SM 37:1

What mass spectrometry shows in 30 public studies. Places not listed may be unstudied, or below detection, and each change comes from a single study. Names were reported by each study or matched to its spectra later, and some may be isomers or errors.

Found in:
  blood plasma (Homo sapiens) | 9 studies
  blood serum (Homo sapiens) | 3 studies
  retina (Mus musculus) | 3 studies
  sciatic nerve (Mus musculus) | 3 studies
  Huh-7 Lok cells (Homo sapiens) | 2 studies
  blood plasma (Mus musculus) | 2 studies
  eggs (Aedes albopictus) | 1 study
  Huh7 cells (Homo sapiens) | 1 study
  subcutaneous adipose tissue (Homo sapiens) | 1 study
  GSC 8-11 cells (Homo sapiens) | 1 study
  pancreatic cyst fluid (Homo sapiens) | 1 study
  skeletal muscle (Homo sapiens) | 1 study
  muscle (Homo sapiens) | 1 study
  prostate (Homo sapiens) | 1 study
  umbilical cord blood plasma (Homo sapiens) | 1 study
  cord blood plasma (Homo sapiens) | 1 study
  kidney (Mus musculus) | 1 study
  dorsal root ganglion (Mus musculus) | 1 study
  macrophages (Mus musculus) | 1 study
  skeletal muscle (Mus musculus) | 1 study
  lung airways (Mus musculus) | 1 study
  blood plasma (Rattus norvegicus) | 1 study
  supraspinatus muscle (Rattus norvegicus) | 1 study
  distal colon (Rattus norvegicus) | 1 study
  colon (Rattus norvegicus) | 1 study
  intestinal neoplasm (Rattus norvegicus) | 1 study

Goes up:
  high-fat diet vs control diet, at 16 weeks, in blood plasma of male C57BL/6 mice: 2.2× (n=10)
  high-fat diet vs control diet, at 24 weeks, in blood plasma of male C57BL/6 mice: 1.7× (n=8)

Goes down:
  diet reversal to 10% fat vs continued high-fat diet, at 24 weeks, in blood plasma of male C57BL/6 mice: 1.8× (n=8)
  30 days after rotator cuff tear vs before tear, in left supraspinatus muscle of rats: 2× (n=5)
  60 days after rotator cuff tear vs before tear, in left supraspinatus muscle of rats: 1.9× (n=5)